# Mus musculus Gramd2b (GRAM domain-containing protein 2B)

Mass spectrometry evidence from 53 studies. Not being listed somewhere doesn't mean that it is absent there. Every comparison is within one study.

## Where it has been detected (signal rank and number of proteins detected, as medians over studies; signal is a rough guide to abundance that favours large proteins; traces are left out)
• pancreatic islets; #2100 of 7200 (4 studies, 1500 to 2800)
• MIN6 cells; #2200 of 5600 (2 studies, 1400 to 3000)
• jejunum; #2600 of 7600 (2 studies, 1500 to 3700)
• intestinal epithelial cells; #3000 of 7300 (1 study)
• hepatocytes; #3300 of 7700 (2 studies, 2700 to 3900)
• small intestine epithelium; #2800 of 4900 (1 study)
• pancreas; #3600 of 7400 (2 studies, 3500 to 3700)
• kidney; #4500 of 11000 (1 study)
• gastric epithelial cells; #3000 of 4400 (1 study)
• Hoxb8-derived macrophages; #2900 of 4300 (1 study)
• intestine; #4000 of 7800 (2 studies, 3400 to 4500)
• small intestine; #3800 of 6900 (1 study)
• podocytes; #4000 of 7400 (1 study)
• hippocampus; #4000 of 7300 (1 study)
• liver; #4100 of 7200 (13 studies, middle half 3800 to 4800)
• testis; #4400 of 7200 (1 study)
• CD8+ T cells; #4300 of 6900 (4 studies, 3600 to 4900)
• colon epithelial cells; #4600 of 6800 (3 studies, 3000 to 4800)
• activated B cells; #5400 of 7800 (2 studies, 4900 to 5900)
• brain; #6400 of 11000 (1 study)
• colon; #6400 of 9400 (2 studies, 6100 to 6700)

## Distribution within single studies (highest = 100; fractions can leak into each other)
• liver 100, kidney 83, brain 38

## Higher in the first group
• anti-CD40 (40 h) vs naive [B cells purified from lymph nodes of adult C57BL/6 mice]: 1.7× (n=3)
• anti-IgM + anti-CD40 (40 h) vs naive [B cells purified from lymph nodes of adult C57BL/6 mice]: 1.5× (n=3)
• wild-type C. rodentium-attached cells (6 dpi) vs uninfected [EpCAM+ colonic epithelial cells sorted from distal colon of C57BL/6 mice]: 4.3× (n=3)
• CRM12 C. rodentium-attached cells (6 dpi) vs uninfected [EpCAM+ colonic epithelial cells sorted from distal colon of C57BL/6 mice]: 3.9× (n=3)
• C. rodentium-attached vs non-attached cells, wild-type infection at 6 dpi [EpCAM+ colonic epithelial cells sorted from distal colon of C57BL/6 mice]: 1.8× (n=3)
• C. rodentium-attached vs non-attached cells, CRM12 infection at 6 dpi [EpCAM+ colonic epithelial cells sorted from distal colon of C57BL/6 mice]: 1.7× (n=3)
• Usp30 knockout vs wild type, IL-2 maintained [in vitro activated cytotoxic T lymphocytes from mouse, maintained in IL-2]: 2× (n=4)
• Usp30 knockout vs wild type, both restimulated with anti-CD3 for 4.5 h [in vitro activated cytotoxic T lymphocytes from mouse, maintained in IL-2]: 1.8× (n=4)
• differentiated enterocyte-like state (Wnt inhibition with IWP-2) vs crypt-like state (Wnt stimulation with CHIR99021) [mini-gut organoids grown from mouse Lgr5+ intestinal stem cells in Matrigel]: 8.1× (n=3)
• differentiated (Wnt inhibition, IWP-2) vs crypt-like (Wnt stimulation, CHIR99021) [mini-gut organoids grown in Matrigel from mouse Lgr5+ intestinal stem cells]: 8.7× (n=3)
• 4-OHT-induced Cdk8 deletion (Cdk8/19 knockout) vs ethanol vehicle [small intestinal organoids from VillinCreER T2 Cdk8 flox/flox Cdk19 knockout mice]: 1.8× (n=3)
• imiquimod with vehicle gel vs vehicle gel only [back skin of adult mice]: 1.7× (n=6)
• dietary restriction vs ad libitum feeding [small intestinal crypts of young mice]: 1.5× (n=4)
• NHWD870 (4 mg/kg, 3 weeks) vs untreated [testis of six-week-old male C57 mice]: 1.5× (n=3)

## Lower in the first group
• activated vs naive [primary B cells from mouse lymph nodes]: 5.9× (n=3)
• anti-IgM + anti-CD40 + IL-4 (40 h) vs naive [B cells purified from lymph nodes of adult C57BL/6 mice]: 2.4× (n=3)
• anti-IgM + IL-4 (40 h) vs naive [B cells purified from lymph nodes of adult C57BL/6 mice]: 1.7× (n=3)
• CD3/CD28 stimulation for 48 h vs not stimulated, Foxk1 knockout [CD8+ T cells from wild-type mice]: 1.9× (n=4)
• lean-mouse adipocyte EVs (ultracentrifugation) vs vehicle [SILAC heavy-labelled mouse MIN6 insulinoma cells]: 1.7× (n=4)
• obese-mouse adipocyte EVs (ultracentrifugation) vs vehicle [SILAC heavy-labelled mouse MIN6 insulinoma cells]: 1.9× (n=4)

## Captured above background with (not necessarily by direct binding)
• Avi-PLEKHS1 pull-down vs untagged control pull-down, Pten wild type [streptavidin pull-downs from prostate of mice]: 2.5× (n=2)

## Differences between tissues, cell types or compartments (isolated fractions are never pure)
• kidney vs brain [Mus musculus]: 2.2× higher (n=2)
• liver vs brain [Mus musculus]: 2.6× higher (n=2)

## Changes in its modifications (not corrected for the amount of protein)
• S113 phosphorylation (Q6PEM6): norepinephrine (30 min) vs untreated [isolated pancreatic islets of mice]: 1.9× lower (n=3)
• S114 phosphorylation (Q6PEM6): norepinephrine (30 min) vs untreated [isolated pancreatic islets of mice]: 1.4× lower (n=3)
• S85 phosphorylation (Q6PEM6): TNF vs untreated, both unstimulated [mouse 3T3-L1 adipocytes differentiated in culture]: 2× lower (n=4)
• T59 phosphorylation (Q6PEM6): chronic insulin vs untreated, both insulin-stimulated [mouse 3T3-L1 adipocytes differentiated in culture]: 1.6× lower (n=4)
• T59 phosphorylation (Q6PEM6): dexamethasone vs untreated, both insulin-stimulated [mouse 3T3-L1 adipocytes differentiated in culture]: 2.3× lower (n=4)
• T59 phosphorylation (Q6PEM6): TNF vs untreated, both insulin-stimulated [mouse 3T3-L1 adipocytes differentiated in culture]: 1.6× lower (n=4)
• T59 phosphorylation (Q6PEM6): dexamethasone vs untreated, both unstimulated [mouse 3T3-L1 adipocytes differentiated in culture]: 2.9× lower (n=4)
• T59 phosphorylation (Q6PEM6): TNF vs untreated, both unstimulated [mouse 3T3-L1 adipocytes differentiated in culture]: 3.1× lower (n=4)